## Caenorhabditis elegans lys-4 LYSozyme [Q20964]

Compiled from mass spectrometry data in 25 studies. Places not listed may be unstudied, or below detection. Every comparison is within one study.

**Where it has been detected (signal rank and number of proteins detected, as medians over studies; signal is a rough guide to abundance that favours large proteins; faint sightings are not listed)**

- intestine; #290 of 2100 (1 study)
- whole body; #510 of 4700 (7 studies, 200 to 1500)
- adult worm; #400 of 2100 (1 study)
- young adult; #700 of 4900 (3 studies, 260 to 2200)
- whole animal; #900 of 4700 (4 studies, 550 to 1000)
- whole organism; #880 of 4100 (6 studies, 520 to 1600)
- L4 larva; #990 of 1700 (1 study)
- larva; #1500 of 3300 (1 study)
- gonad; #1700 of 2500 (1 study)

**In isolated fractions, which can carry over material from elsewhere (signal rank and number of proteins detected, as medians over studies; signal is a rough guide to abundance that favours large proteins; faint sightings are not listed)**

- whole-animal lysate, insoluble fraction; #330 of 2700 (1 study)
- whole-animal lysate, soluble fraction; #590 of 4000 (1 study)

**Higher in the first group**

- whole daf-2(e1370) mutant Caenorhabditis elegans larvae; L3 larvae (exiting dauer) vs dauer larvae: quantified only in L3 larva (n=3)
- whole adult C. elegans worms; daf-2(e1370) vs wild type, both at day 15 of adulthood: 2.3x (n=4)

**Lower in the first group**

- single whole adult Caenorhabditis elegans worms; adult day 10 vs adult day 1: 13x (n=10)
- single whole adult Caenorhabditis elegans worms; adult day 5 vs adult day 1: 3.5x (n=11)
- single whole adult Caenorhabditis elegans worms; adult day 10 vs adult day 5: 3.8x (n=10)
- whole Caenorhabditis elegans worms; ufd-3 mutant vs wild type: 1.8x (n=3)
- soluble fraction of lysate from non-synchronized hsp-17 deletion Caenorhabditis elegans heated at 37 °C; added Sip1 vs no added chaperone: 1.7x (n=4)
- whole adult C. elegans worms; day 5 vs day 1 of adulthood, wild type: 11x (n=4)
- whole adult C. elegans worms; day 15 vs day 1 of adulthood, wild type: 13x (n=4)
- whole adult Caenorhabditis elegans worms fed E. coli HT115; tif-1A RNAi vs control RNAi at adult day 12: 1.5x (n=5)
- whole adult Caenorhabditis elegans worms fed E. coli HT115; ncl-1 RNAi vs control RNAi at adult day 12: 2x (n=5)
- whole adult Caenorhabditis elegans worms fed E. coli HT115; adult day 12 vs adult day 2, both control RNAi: 11x (n=5)
- whole adult Caenorhabditis elegans wild-type N2 worms; Pseudomonas aeruginosa PA14 infection vs E. coli OP50 in wild-type worms: 6.5x (n=5)
- whole adult Caenorhabditis elegans npr-8 mutant worms; Pseudomonas aeruginosa PA14 infection vs E. coli OP50 in npr-8 mutant worms: quantified only in npr-8 OP50 (n=5)
- whole 4-day-old adult Caenorhabditis elegans EG1285 unc-47p::GFP GABAergic reporter worms; 200 µg/mL silica nanoparticles vs water mock control: 2.6x (n=6)
- 1-day-old adult Caenorhabditis elegans sek-1 mutant worms; cisplatin (300 ug/ml, 6 h) vs untreated, in sek-1 mutants: 1.5x (n=4)

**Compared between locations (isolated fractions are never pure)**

- Caenorhabditis elegans; gonad vs intestine, single-worm tissue: 29x lower (n=6)
- Caenorhabditis elegans; gonad vs intestine, tissue pooled from five worms: 32x lower (n=4)
- Caenorhabditis elegans; gonad vs intestine: 15x lower (n=3)